## Protein content of female wild-type mouse hippocampus (1 to 401 of 4012)

Whole hippocampus was taken from female wild-type C57BL/6J mice that served as placebo-treated controls in a study of the Tg-SwDI Alzheimer's disease model. Proteins were digested, labelled with isobaric TMT tags and measured by mass spectrometry.

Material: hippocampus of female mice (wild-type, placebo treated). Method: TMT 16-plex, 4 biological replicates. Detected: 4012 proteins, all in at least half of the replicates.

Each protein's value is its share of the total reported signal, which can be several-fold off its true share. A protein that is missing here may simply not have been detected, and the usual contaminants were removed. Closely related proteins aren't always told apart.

| rank | gene name | protein | share (ppm) |
| --- | --- | --- | --- |
| 1 | Sptan1 | Spectrin alpha chain, non-erythrocytic 1 | 15000 |
| 2 | Cltc | Clathrin heavy chain 1 | 12000 |
| 3 | Sptbn1 | Spectrin beta chain, non-erythrocytic 1 | 9900 |
| 4 | Stxbp1 | Syntaxin-binding protein 1 | 7300 |
| 5 | Atp1a3 | Sodium/potassium-transporting ATPase subunit alpha-3 | 7100 |
| 6 | Nsf | Vesicle-fusing ATPase | 7000 |
| 7 | Pkm | Pyruvate kinase PKM | 6800 |
| 8 | Dync1h1 | Cytoplasmic dynein 1 heavy chain 1 | 6800 |
| 9 | Atp5f1a | ATP synthase F(1) complex subunit alpha, mitochondrial | 6600 |
| 10 | Atp5f1b | ATP synthase F(1) complex catalytic subunit beta, mitochondrial | 6100 |
| 11 | Gapdh | Glyceraldehyde-3-phosphate dehydrogenase | 5500 |
| 12 | Actb | Actin, cytoplasmic 1 | 5300 |
| 13 | Dpysl2 | Dihydropyrimidinase-related protein 2 | 5200 |
| 14 | Aco2 | Aconitate hydratase, mitochondrial | 4900 |
| 15 | Cnp | 2',3'-cyclic-nucleotide 3'-phosphodiesterase | 4900 |
| 16 | Dnm1 | Dynamin-1 | 4900 |
| 17 | Hk1 | Hexokinase-1 | 4900 |
| 18 | Ckb | Creatine kinase B-type | 4400 |
| 19 | Map2 | Microtubule-associated protein 2 | 4300 |
| 20 | Hspa8 | Heat shock cognate 71 kDa protein | 4300 |
| 21 | Eno1 | Alpha-enolase | 4200 |
| 22 | Got2 | Aspartate aminotransferase, mitochondrial | 4200 |
| 23 | Mdh2 | Malate dehydrogenase, mitochondrial | 4200 |
| 24 | Atp6v1a | V-type proton ATPase catalytic subunit A | 4000 |
| 25 | Pgk1 | Phosphoglycerate kinase 1 | 4000 |
| 26 | Uba1 | Ubiquitin-like modifier-activating enzyme 1 | 3800 |
| 27 | Syn1 | Synapsin-1 | 3700 |
| 28 | Syn2 | Synapsin-2 | 3600 |
| 29 | Camk2a | Calcium/calmodulin-dependent protein kinase type II subunit alpha | 3500 |
| 30 | Slc1a2 | Excitatory amino acid transporter 2 | 3500 |
| 31 | Gnao1 | Guanine nucleotide-binding protein G(o) subunit alpha | 3400 |
| 32 | Aldoa | Fructose-bisphosphate aldolase A | 3400 |
| 33 | Plp1 | Myelin proteolipid protein | 3300 |
| 34 | Eno2 | Gamma-enolase | 3200 |
| 35 | Mdh1 | Malate dehydrogenase, cytoplasmic | 3200 |
| 36 | Ywhaz | 14-3-3 protein zeta/delta | 3000 |
| 37 | Hspd1 | 60 kDa heat shock protein, mitochondrial | 3000 |
| 38 | Map1a | Microtubule-associated protein 1A | 3000 |
| 39 | Gpi | Glucose-6-phosphate isomerase | 2900 |
| 40 | Cntn1 | Contactin-1 | 2900 |
| 41 | Atp6v1b2 | V-type proton ATPase subunit B, brain isoform | 2900 |
| 42 | Vdac1 | Non-selective voltage-gated ion channel VDAC1 | 2800 |
| 43 | Slc25a12 | Electrogenic aspartate/glutamate antiporter SLC25A12, mitochondrial | 2800 |
| 44 | Map1b | Microtubule-associated protein 1B | 2700 |
| 45 | Atp1b1 | Sodium/potassium-transporting ATPase subunit beta-1 | 2700 |
| 46 | Vcp | Transitional endoplasmic reticulum ATPase | 2700 |
| 47 | Hsp90aa1 | Heat shock protein HSP 90-alpha | 2600 |
| 48 | Atp1a2 | Sodium/potassium-transporting ATPase subunit alpha-2 | 2600 |
| 49 | Tpi1 | Triosephosphate isomerase | 2600 |
| 50 | Ywhae | 14-3-3 protein epsilon | 2600 |
| 51 | Syt1 | Synaptotagmin-1 | 2600 |
| 52 | Gpd2 | Glycerol-3-phosphate dehydrogenase, mitochondrial | 2500 |
| 53 | Ncdn | Neurochondrin | 2500 |
| 54 | Ppia | Peptidyl-prolyl cis-trans isomerase A | 2500 |
| 55 | Ina | Alpha-internexin | 2500 |
| 56 | Nefl | Neurofilament light polypeptide | 2500 |
| 57 | Cs | Citrate synthase, mitochondrial | 2400 |
| 58 | Plec | Plectin | 2400 |
| 59 | Ndufs1 | NADH-ubiquinone oxidoreductase 75 kDa subunit, mitochondrial | 2400 |
| 60 | Mbp | Myelin basic protein | 2400 |
| 61 | Glud1 | Glutamate dehydrogenase 1, mitochondrial | 2300 |
| 62 | Dld | Dihydrolipoyl dehydrogenase, mitochondrial | 2300 |
| 63 | Crmp1 | Dihydropyrimidinase-related protein 1 | 2300 |
| 64 | Idh3a | Isocitrate dehydrogenase [NAD] subunit alpha, mitochondrial | 2300 |
| 65 | Got1 | Aspartate aminotransferase, cytoplasmic | 2300 |
| 66 | Dlat | Dihydrolipoyllysine-residue acetyltransferase component of pyruvate dehydrogenase complex, mitochondrial | 2300 |
| 67 | Gfap | Glial fibrillary acidic protein | 2300 |
| 68 | Ap2b1 | AP-2 complex subunit beta | 2200 |
| 69 | Cfl1 | Cofilin-1 | 2200 |
| 70 | Ogdh | 2-oxoglutarate dehydrogenase complex component E1 | 2200 |
| 71 | Syngap1 | Ras/Rap GTPase-activating protein SynGAP | 2200 |
| 72 | Hsp90ab1 | Heat shock protein HSP 90-beta | 2200 |
| 73 | Stx1b | Syntaxin-1B | 2200 |
| 74 | Slc25a4 | ADP/ATP translocase 1 | 2200 |
| 75 | Cand1 | Cullin-associated NEDD8-dissociated protein 1 | 2200 |
| 76 | Atp5pd | ATP synthase peripheral stalk subunit d, mitochondrial | 2100 |
| 77 | Synj1 | Synaptojanin-1 | 2100 |
| 78 | Tnr | Tenascin-R | 2100 |
| 79 | Ldhb | L-lactate dehydrogenase B chain | 2100 |
| 80 | Hba | Hemoglobin subunit alpha | 2100 |
| 81 | Sucla2 | Succinate--CoA ligase [ADP-forming] subunit beta, mitochondrial | 2100 |
| 82 | Tuba4a | Tubulin alpha-4A chain | 2100 |
| 83 | Prkcg | Protein kinase C gamma type | 2000 |
| 84 | Calm1 | Calmodulin | 2000 |
| 85 | Gdi1 | Rab GDP dissociation inhibitor alpha | 2000 |
| 86 | Ppp3ca | Protein phosphatase 3 catalytic subunit alpha | 2000 |
| 87 | Glul | Glutamine synthetase | 2000 |
| 88 | Ldha | L-lactate dehydrogenase A chain | 2000 |
| 89 | Myo5a | Unconventional myosin-Va | 2000 |
| 90 | Pgam1 | Phosphoglycerate mutase 1 | 1900 |
| 91 | Ap2a1 | AP-2 complex subunit alpha-1 | 1900 |
| 92 | Slc25a3 | Solute carrier family 25 member 3 | 1900 |
| 93 | Ncam1 | Neural cell adhesion molecule 1 | 1900 |
| 94 | Tkt | Transketolase | 1900 |
| 95 | Pdha1 | Pyruvate dehydrogenase E1 component subunit alpha, somatic form, mitochondrial | 1900 |
| 96 | Slc25a5 | ADP/ATP translocase 2 | 1900 |
| 97 | Nckap1 | Nck-associated protein 1 | 1900 |
| 98 | Napb | Beta-soluble NSF attachment protein | 1900 |
| 99 | Ppp2r1a | Serine/threonine-protein phosphatase 2A 65 kDa regulatory subunit A alpha isoform | 1900 |
| 100 | Pygb | Glycogen phosphorylase, brain form | 1900 |
| 101 | Ank2 | Ankyrin-2 | 1800 |
| 102 | Pdhb | Pyruvate dehydrogenase E1 component subunit beta, mitochondrial | 1800 |
| 103 | Gstm5 | Glutathione S-transferase Mu 5 | 1800 |
| 104 | Camk2b | Calcium/calmodulin-dependent protein kinase type II subunit beta | 1800 |
| 105 | Camkv | CaM kinase-like vesicle-associated protein | 1800 |
| 106 | Nefm | Neurofilament medium polypeptide | 1800 |
| 107 | Ap2a2 | AP-2 complex subunit alpha-2 | 1800 |
| 108 | Anxa6 | Annexin A6 | 1800 |
| 109 | Atp6v0a1 | V-type proton ATPase 116 kDa subunit a 1 | 1800 |
| 110 | Dnm1l | Dynamin-1-like protein | 1800 |
| 111 | Atp2a2 | Sarcoplasmic/endoplasmic reticulum calcium ATPase 2 | 1800 |
| 112 | Prdx5 | Peroxiredoxin-5, mitochondrial | 1800 |
| 113 | Ckmt1 | Creatine kinase U-type, mitochondrial | 1800 |
| 114 | Pebp1 | Phosphatidylethanolamine-binding protein 1 | 1800 |
| 115 | Vdac2 | Non-selective voltage-gated ion channel VDAC2 | 1700 |
| 116 | Ap2m1 | AP-2 complex subunit mu | 1700 |
| 117 | Aldoc | Fructose-bisphosphate aldolase C | 1700 |
| 118 | Syp | Synaptophysin | 1700 |
| 119 | Idh3g | Isocitrate dehydrogenase [NAD] subunit gamma 1, mitochondrial | 1700 |
| 120 | H4c1 | Histone H4 | 1700 |
| 121 | Hspa12a | Heat shock 70 kDa protein 12A | 1700 |
| 122 | Cadps | Calcium-dependent secretion activator 1 | 1700 |
| 123 | Gda | Guanine deaminase | 1600 |
| 124 | Npepps | Puromycin-sensitive aminopeptidase | 1600 |
| 125 | Atp1a1 | Sodium/potassium-transporting ATPase subunit alpha-1 | 1600 |
| 126 | Atp6v0d1 | V-type proton ATPase subunit d 1 | 1600 |
| 127 | Vsnl1 | Visinin-like protein 1 | 1600 |
| 128 | Hnrnpa2b1 | Heterogeneous nuclear ribonucleoproteins A2/B1 | 1600 |
| 129 | Sdha | Succinate dehydrogenase [ubiquinone] flavoprotein subunit, mitochondrial | 1600 |
| 130 | Atp6v1h | V-type proton ATPase subunit H | 1600 |
| 131 | Eef2 | Elongation factor 2 | 1600 |
| 132 | Immt | MICOS complex subunit Mic60 | 1600 |
| 133 | Basp1 | Brain acid soluble protein 1 | 1600 |
| 134 | Uqcrc2 | Cytochrome b-c1 complex subunit 2, mitochondrial | 1500 |
| 135 | Crym | Ketimine reductase mu-crystallin | 1500 |
| 136 | Gria2 | Glutamate receptor 2 | 1500 |
| 137 | Dmxl2 | DmX-like protein 2 | 1500 |
| 138 | Wdr1 | WD repeat-containing protein 1 | 1500 |
| 139 | Opa1 | Dynamin-like GTPase OPA1, mitochondrial | 1500 |
| 140 | Rps27a | Ubiquitin-ribosomal protein eS31 fusion protein | 1500 |
| 141 | Fh | Fumarate hydratase, mitochondrial | 1500 |
| 142 | Atp2b2 | Plasma membrane calcium-transporting ATPase 2 | 1500 |
| 143 | Atp6v1e1 | V-type proton ATPase subunit E 1 | 1500 |
| 144 | Slc25a11 | Mitochondrial 2-oxoglutarate/malate carrier protein | 1500 |
| 145 | Abat | 4-aminobutyrate aminotransferase, mitochondrial | 1500 |
| 146 | Hspa4 | Heat shock 70 kDa protein 4 | 1500 |
| 147 | Tubb3 | Tubulin beta-3 chain | 1400 |
| 148 | Rtn1 | Reticulon-1 | 1400 |
| 149 | Prdx2 | Peroxiredoxin-2 | 1400 |
| 150 | Amph | Amphiphysin | 1400 |
| 151 | Plcb1 | 1-phosphatidylinositol 4,5-bisphosphate phosphodiesterase beta-1 | 1400 |
| 152 | Hspa9 | Stress-70 protein, mitochondrial | 1400 |
| 153 | Hspa5 | Endoplasmic reticulum chaperone BiP | 1400 |
| 154 | Gdi2 | Rab GDP dissociation inhibitor beta | 1400 |
| 155 | Snap91 | Clathrin coat assembly protein AP180 | 1400 |
| 156 | Uqcrc1 | Cytochrome b-c1 complex subunit 1, mitochondrial | 1400 |
| 157 | Slc12a5 | Solute carrier family 12 member 5 | 1400 |
| 158 | Pfkm | ATP-dependent 6-phosphofructokinase, muscle type | 1300 |
| 159 | Sh3gl2 | Endophilin-A1 | 1300 |
| 160 | Atp6v1c1 | V-type proton ATPase subunit C 1 | 1300 |
| 161 | Gatd3 | Glutamine amidotransferase-like class 1 domain-containing protein 3, mitochondrial | 1300 |
| 162 | Aldh5a1 | Succinate-semialdehyde dehydrogenase, mitochondrial | 1300 |
| 163 | Dpp6 | A-type potassium channel modulatory protein DPP6 | 1300 |
| 164 | Calr | Calreticulin | 1300 |
| 165 | Tubb4a | Tubulin beta-4A chain | 1300 |
| 166 | Stx1a | Syntaxin-1A | 1300 |
| 167 | Arpc2 | Actin-related protein 2/3 complex subunit 2 | 1300 |
| 168 | Pdia3 | Protein disulfide-isomerase A3 | 1300 |
| 169 | Myh10 | Myosin-10 | 1300 |
| 170 | Atp5pb | ATP synthase peripheral stalk subunit b, mitochondrial | 1300 |
| 171 | Gls | Glutaminase kidney isoform, mitochondrial | 1300 |
| 172 | Prdx6 | Peroxiredoxin-6 | 1200 |
| 173 | Fasn | Fatty acid synthase | 1200 |
| 174 | Tufm | Elongation factor Tu, mitochondrial | 1200 |
| 175 | Septin5 | Septin-5 | 1200 |
| 176 | Cyfip2 | Cytoplasmic FMR1-interacting protein 2 | 1200 |
| 177 | Stip1 | Stress-induced-phosphoprotein 1 | 1200 |
| 178 | Pfkp | ATP-dependent 6-phosphofructokinase, platelet type | 1200 |
| 179 | Tuba1a | Tubulin alpha-1A chain | 1200 |
| 180 | Pacsin1 | Protein kinase C and casein kinase substrate in neurons protein 1 | 1200 |
| 181 | Actr3 | Actin-related protein 3 | 1200 |
| 182 | Uchl1 | Ubiquitin carboxyl-terminal hydrolase isozyme L1 | 1200 |
| 183 | Cpne6 | Copine-6 | 1200 |
| 184 | Ndufv1 | NADH dehydrogenase [ubiquinone] flavoprotein 1, mitochondrial | 1200 |
| 185 | Ndufa9 | NADH dehydrogenase [ubiquinone] 1 alpha subcomplex subunit 9, mitochondrial | 1200 |
| 186 | Mapt | Microtubule-associated protein tau | 1200 |
| 187 | Hspe1 | 10 kDa heat shock protein, mitochondrial | 1200 |
| 188 | Atp5f1c | ATP synthase F(1) complex subunit gamma, mitochondrial | 1200 |
| 189 | Tppp | Tubulin polymerization-promoting protein | 1200 |
| 190 | Eef1a2 | Elongation factor 1-alpha 2 | 1200 |
| 191 | Bdh1 | D-beta-hydroxybutyrate dehydrogenase, mitochondrial | 1100 |
| 192 | Acat1 | Acetyl-CoA acetyltransferase, mitochondrial | 1100 |
| 193 | Gpd1 | Glycerol-3-phosphate dehydrogenase [NAD(+)], cytoplasmic | 1100 |
| 194 | Rtn4 | Reticulon-4 | 1100 |
| 195 | Gstm1 | Glutathione S-transferase Mu 1 | 1100 |
| 196 | Ca2 | Carbonic anhydrase 2 | 1100 |
| 197 | Epb41l3 | Band 4.1-like protein 3 | 1100 |
| 198 | Cox4i1 | Cytochrome c oxidase subunit 4 isoform 1, mitochondrial | 1100 |
| 199 | Pabpc1 | Polyadenylate-binding protein 1 | 1100 |
| 200 | Psd3 | PH and SEC7 domain-containing protein 3 | 1100 |
| 201 | Cct2 | T-complex protein 1 subunit beta | 1100 |
| 202 | Actn1 | Alpha-actinin-1 | 1100 |
| 203 | Park7 | Parkinson disease protein 7 homolog | 1100 |
| 204 | Acly | ATP-citrate synthase | 1100 |
| 205 | Idh2 | Isocitrate dehydrogenase [NADP], mitochondrial | 1100 |
| 206 | Nfasc | Neurofascin | 1100 |
| 207 | Septin7 | Septin-7 | 1100 |
| 208 | Ppp3r1 | Calcineurin subunit B type 1 | 1100 |
| 209 | Sirt2 | NAD-dependent protein deacetylase sirtuin-2 | 1100 |
| 210 | Map2k1 | Dual specificity mitogen-activated protein kinase kinase 1 | 1100 |
| 211 | Dlg4 | Disks large homolog 4 | 1100 |
| 212 | Suclg1 | Succinate--CoA ligase [ADP/GDP-forming] subunit alpha, mitochondrial | 1000 |
| 213 | Lap3 | Cytosol aminopeptidase | 1000 |
| 214 | Ywhag | 14-3-3 protein gamma | 1000 |
| 215 | Bin1 | Myc box-dependent-interacting protein 1 | 1000 |
| 216 | Pc | Pyruvate carboxylase, mitochondrial | 1000 |
| 217 | Aldh2 | Aldehyde dehydrogenase, mitochondrial | 1000 |
| 218 | Slc3a2 | Amino acid transporter heavy chain SLC3A2 | 1000 |
| 219 | Hsph1 | Heat shock protein 105 kDa | 1000 |
| 220 | Sod2 | Superoxide dismutase [Mn], mitochondrial | 1000 |
| 221 | Eef1a1 | Elongation factor 1-alpha 1 | 1000 |
| 222 | Pfn1 | Profilin-1 | 1000 |
| 223 | Actr2 | Actin-related protein 2 | 990 |
| 224 | Bsn | Protein bassoon | 990 |
| 225 | Hsp90b1 | Endoplasmin | 980 |
| 226 | Hnrnpa3 | Heterogeneous nuclear ribonucleoprotein A3 | 980 |
| 227 | Gnb1 | Guanine nucleotide-binding protein G(I)/G(S)/G(T) subunit beta-1 | 980 |
| 228 | Rab3a | Ras-related protein Rab-3A | 970 |
| 229 | Rab7a | Ras-related protein Rab-7a | 970 |
| 230 | Otub1 | Ubiquitin thioesterase OTUB1 | 960 |
| 231 | Ndufs2 | NADH dehydrogenase [ubiquinone] iron-sulfur protein 2, mitochondrial | 960 |
| 232 | Mog | Myelin-oligodendrocyte glycoprotein | 950 |
| 233 | Pfkl | ATP-dependent 6-phosphofructokinase, liver type | 950 |
| 234 | Eef1g | Elongation factor 1-gamma | 940 |
| 235 | Hadha | Trifunctional enzyme subunit alpha, mitochondrial | 940 |
| 236 | Taldo1 | Transaldolase | 930 |
| 237 | Arhgdia | Rho GDP-dissociation inhibitor 1 | 930 |
| 238 | Oxct1 | Succinyl-CoA:3-ketoacid coenzyme A transferase 1, mitochondrial | 930 |
| 239 | Uqcrfs1 | Cytochrome b-c1 complex subunit Rieske, mitochondrial | 930 |
| 240 | Dpysl4 | Dihydropyrimidinase-related protein 4 | 930 |
| 241 | Snca | Alpha-synuclein | 920 |
| 242 | Acsl6 | Long-chain-fatty-acid--CoA ligase 6 | 910 |
| 243 | Ndrg2 | Protein NDRG2 | 910 |
| 244 | Pgm2l1 | Glucose 1,6-bisphosphate synthase | 910 |
| 245 | Anxa5 | Annexin A5 | 910 |
| 246 | Cct3 | T-complex protein 1 subunit gamma | 910 |
| 247 | Dstn | Destrin | 910 |
| 248 | Cap1 | Adenylyl cyclase-associated protein 1 | 900 |
| 249 | Vps35 | Vacuolar protein sorting-associated protein 35 | 900 |
| 250 | Ndufs3 | NADH dehydrogenase [ubiquinone] iron-sulfur protein 3, mitochondrial | 900 |
| 251 | Prdx1 | Peroxiredoxin-1 | 890 |
| 252 | Arf2 | ADP-ribosylation factor 2 | 890 |
| 253 | Vim | Vimentin | 890 |
| 254 | Slc1a3 | Excitatory amino acid transporter 1 | 890 |
| 255 | Usp5 | Ubiquitin carboxyl-terminal hydrolase 5 | 880 |
| 256 | Tubb5 | Tubulin beta-5 chain | 880 |
| 257 | Epb41l1 | Band 4.1-like protein 1 | 880 |
| 258 | Prkcb | Protein kinase C beta type | 870 |
| 259 | Ncl | Nucleolin | 870 |
| 260 | Capzb | F-actin-capping protein subunit beta | 870 |
| 261 | Cct5 | T-complex protein 1 subunit epsilon | 860 |
| 262 | Ube2n | Ubiquitin-conjugating enzyme E2 N | 860 |
| 263 | Gpm6a | Neuronal membrane glycoprotein M6-a | 860 |
| 264 | Nme1 | Nucleoside diphosphate kinase A | 860 |
| 265 | Rab11b | Ras-related protein Rab-11B | 860 |
| 266 | Add1 | Alpha-adducin | 850 |
| 267 | Cct4 | T-complex protein 1 subunit delta | 850 |
| 268 | Glo1 | Lactoylglutathione lyase | 850 |
| 269 | Map6 | Microtubule-associated protein 6 | 840 |
| 270 | Hnrnpu | Heterogeneous nuclear ribonucleoprotein U | 840 |
| 271 | Dpysl3 | Dihydropyrimidinase-related protein 3 | 840 |
| 272 | Arpc4 | Actin-related protein 2/3 complex subunit 4 | 840 |
| 273 | Nptn | Neuroplastin | 840 |
| 274 | Cycs | Cytochrome c, somatic | 840 |
| 275 | Ptprz1 | Receptor-type tyrosine-protein phosphatase zeta | 830 |
| 276 | Matr3 | Matrin-3 | 830 |
| 277 | Ywhah | 14-3-3 protein eta | 830 |
| 278 | Tmod2 | Tropomodulin-2 | 820 |
| 279 | Ptk2b | Protein-tyrosine kinase 2-beta | 820 |
| 280 | Srcin1 | SRC kinase signaling inhibitor 1 | 820 |
| 281 | Sdhb | Succinate dehydrogenase [ubiquinone] iron-sulfur subunit, mitochondrial | 820 |
| 282 | Ndufa6 | NADH dehydrogenase [ubiquinone] 1 alpha subcomplex subunit 6 | 820 |
| 283 | Fscn1 | Fascin | 820 |
| 284 | Pygm | Glycogen phosphorylase, muscle form | 810 |
| 285 | Wdr7 | WD repeat-containing protein 7 | 800 |
| 286 | Ywhaq | 14-3-3 protein theta | 800 |
| 287 | Sv2a | Synaptic vesicle glycoprotein 2A | 800 |
| 288 | Cldn11 | Claudin-11 | 800 |
| 289 | Phb2 | Prohibitin-2 | 800 |
| 290 | Cct7 | T-complex protein 1 subunit eta | 790 |
| 291 | Hnrnpk | Heterogeneous nuclear ribonucleoprotein K | 790 |
| 292 | Vdac3 | Non-selective voltage-gated ion channel VDAC3 | 790 |
| 293 | Baiap2 | BAR/IMD domain-containing adapter protein 2 | 790 |
| 294 | Sod1 | Superoxide dismutase [Cu-Zn] | 790 |
| 295 | Dpysl5 | Dihydropyrimidinase-related protein 5 | 790 |
| 296 | Hnrnpa1 | Heterogeneous nuclear ribonucleoprotein A1 | 790 |
| 297 | Ncald | Neurocalcin-delta | 790 |
| 298 | Mapk1 | Mitogen-activated protein kinase 1 | 780 |
| 299 | Psap | Prosaposin | 780 |
| 300 | Atp5po | ATP synthase peripheral stalk subunit OSCP, mitochondrial | 780 |
| 301 | Kpnb1 | Importin subunit beta-1 | 780 |
| 302 | Napa | Alpha-soluble NSF attachment protein | 770 |
| 303 | Idh1 | Isocitrate dehydrogenase [NADP] cytoplasmic | 770 |
| 304 | Hpcal4 | Hippocalcin-like protein 4 | 770 |
| 305 | Ndufa4 | Cytochrome c oxidase subunit NDUFA4 | 760 |
| 306 | Tomm70 | Mitochondrial import receptor subunit TOM70 | 760 |
| 307 | Dbn1 | Drebrin | 760 |
| 308 | Dlst | Dihydrolipoyllysine-residue succinyltransferase component of 2-oxoglutarate dehydrogenase complex, mitochondrial | 760 |
| 309 | Capza2 | F-actin-capping protein subunit alpha-2 | 760 |
| 310 | Sv2b | Synaptic vesicle glycoprotein 2B | 750 |
| 311 | Aldh6a1 | Methylmalonate-semialdehyde/malonate-semialdehyde dehydrogenase [acylating], mitochondrial | 750 |
| 312 | Ndufa10 | NADH dehydrogenase [ubiquinone] 1 alpha subcomplex subunit 10, mitochondrial | 750 |
| 313 | Vapa | Vesicle-associated membrane protein-associated protein A | 750 |
| 314 | Dctn2 | Dynactin subunit 2 | 750 |
| 315 | Sfxn3 | Sideroflexin-3 | 750 |
| 316 | Pgm1 | Phosphoglucomutase-1 | 750 |
| 317 | Tcp1 | T-complex protein 1 subunit alpha | 740 |
| 318 | Mtco2 | Cytochrome c oxidase subunit 2 | 740 |
| 319 | Samm50 | Sorting and assembly machinery component 50 homolog | 740 |
| 320 | Mapre3 | Microtubule-associated protein RP/EB family member 3 | 740 |
| 321 | Bcan | Brevican core protein | 730 |
| 322 | Ap3b2 | AP-3 complex subunit beta-2 | 730 |
| 323 | Pcmt1 | Protein-L-isoaspartate(D-aspartate) O-methyltransferase | 730 |
| 324 | Septin3 | Neuronal-specific septin-3 | 730 |
| 325 | Tf | Serotransferrin | 720 |
| 326 | Kcnab2 | Voltage-gated potassium channel subunit beta-2 | 720 |
| 327 | Gap43 | Neuromodulin | 720 |
| 328 | Epb41l2 | Band 4.1-like protein 2 | 710 |
| 329 | Cntnap1 | Contactin-associated protein 1 | 710 |
| 330 | Cct8 | T-complex protein 1 subunit theta | 710 |
| 331 | Ap1b1 | AP-1 complex subunit beta-1 | 710 |
| 332 | Nipsnap2 | Protein NipSnap homolog 2 | 700 |
| 333 | Hspa4l | Heat shock 70 kDa protein 4L | 700 |
| 334 | Canx | Calnexin | 700 |
| 335 | Lrpprc | Leucine-rich PPR motif-containing protein, mitochondrial | 700 |
| 336 | Acot7 | Cytosolic acyl coenzyme A thioester hydrolase | 700 |
| 337 | Dctn1 | Dynactin subunit 1 | 700 |
| 338 | Rac1 | Ras-related C3 botulinum toxin substrate 1 | 700 |
| 339 | Gstp1 | Glutathione S-transferase P 1 | 690 |
| 340 | Ctnnb1 | Catenin beta-1 | 690 |
| 341 | Phyhip | Phytanoyl-CoA hydroxylase-interacting protein | 690 |
| 342 | Dnajc6 | Auxilin | 690 |
| 343 | Xpo1 | Exportin-1 | 680 |
| 344 | Rpl4 | Large ribosomal subunit protein uL4 | 680 |
| 345 | Ryr2 | Ryanodine receptor 2 | 680 |
| 346 | Letm1 | Mitochondrial proton/calcium exchanger protein | 670 |
| 347 | Cox5a | Cytochrome c oxidase subunit 5A, mitochondrial | 670 |
| 348 | Nbea | Neurobeachin | 670 |
| 349 | Slc25a22 | Mitochondrial glutamate carrier 1 | 670 |
| 350 | Ndufs8 | NADH dehydrogenase [ubiquinone] iron-sulfur protein 8, mitochondrial | 670 |
| 351 | Mag | Myelin-associated glycoprotein | 670 |
| 352 | Hpca | Neuron-specific calcium-binding protein hippocalcin | 660 |
| 353 | Phb1 | Prohibitin 1 | 660 |
| 354 | Asrgl1 | Isoaspartyl peptidase/L-asparaginase | 660 |
| 355 | Ganab | Neutral alpha-glucosidase AB | 660 |
| 356 | Oxr1 | Oxidation resistance protein 1 | 650 |
| 357 | H2bc18 | Histone H2B type 2-B | 650 |
| 358 | Prkce | Protein kinase C epsilon type | 650 |
| 359 | Aldh1l1 | Cytosolic 10-formyltetrahydrofolate dehydrogenase | 650 |
| 360 | Pclo | Protein piccolo | 650 |
| 361 | Snap25 | Synaptosomal-associated protein 25 | 640 |
| 362 | Aldh7a1 | Alpha-aminoadipic semialdehyde dehydrogenase | 640 |
| 363 | Coro1a | Coronin-1A | 640 |
| 364 | Rpl10a | Large ribosomal subunit protein uL1 | 640 |
| 365 | Auh | Methylglutaconyl-CoA hydratase, mitochondrial | 640 |
| 366 | Dlg2 | Disks large homolog 2 | 640 |
| 367 | Gria1 | Glutamate receptor 1 | 630 |
| 368 | Slc4a4 | Electrogenic sodium bicarbonate cotransporter 1 | 630 |
| 369 | Cisd1 | CDGSH iron-sulfur domain-containing protein 1 | 630 |
| 370 | Add2 | Beta-adducin | 630 |
| 371 | Arpc1a | Actin-related protein 2/3 complex subunit 1A | 620 |
| 372 | Gnb2 | Guanine nucleotide-binding protein G(I)/G(S)/G(T) subunit beta-2 | 620 |
| 373 | Psma1 | Proteasome subunit alpha type-1 | 620 |
| 374 | Psat1 | Phosphoserine aminotransferase | 620 |
| 375 | Sh3glb2 | Endophilin-B2 | 610 |
| 376 | Pdxk | Pyridoxal kinase | 610 |
| 377 | Icam5 | Intercellular adhesion molecule 5 | 610 |
| 378 | H3-3a | Histone H3.3 | 610 |
| 379 | Cotl1 | Coactosin-like protein | 610 |
| 380 | Qdpr | Dihydropteridine reductase | 600 |
| 381 | Napg | Gamma-soluble NSF attachment protein | 600 |
| 382 | Tagln3 | Transgelin-3 | 600 |
| 383 | Uqcrb | Cytochrome b-c1 complex subunit 7 | 600 |
| 384 | Ap2s1 | AP-2 complex subunit sigma | 600 |
| 385 | Arpc3 | Actin-related protein 2/3 complex subunit 3 | 600 |
| 386 | Mobp | Myelin-associated oligodendrocyte basic protein | 600 |
| 387 | Ppid | Peptidyl-prolyl cis-trans isomerase D | 600 |
| 388 | Rab14 | Ras-related protein Rab-14 | 600 |
| 389 | Cbr1 | Carbonyl reductase [NADPH] 1 | 600 |
| 390 | Ddb1 | DNA damage-binding protein 1 | 600 |
| 391 | Eif4a2 | Eukaryotic initiation factor 4A-II | 600 |
| 392 | Gad2 | Glutamate decarboxylase 2 | 600 |
| 393 | Nrcam | Neuronal cell adhesion molecule | 590 |
| 394 | Rps13 | Small ribosomal subunit protein uS15 | 590 |
| 395 | Cct6a | T-complex protein 1 subunit zeta | 590 |
| 396 | Rps9 | Small ribosomal subunit protein uS4 | 580 |
| 397 | Macroh2a1 | Core histone macro-H2A.1 | 580 |
| 398 | Septin8 | Septin-8 | 580 |
| 399 | Me3 | NADP-dependent malic enzyme, mitochondrial | 580 |
| 400 | Grin2b | Glutamate receptor ionotropic, NMDA 2B | 580 |
| 401 | Rab1a | Ras-related protein Rab-1A | 580 |

Cytoskeletal and synaptic machinery, including spectrins, clathrin, Stxbp1, Nsf, dynamin-1 and synapsins, ranks near the top alongside glycolytic and mitochondrial energy enzymes, as expected for neuron-rich tissue. Myelin proteins (Cnp, Plp1) and astrocyte transporters (Slc1a2, Atp1a2) reflect the glial component.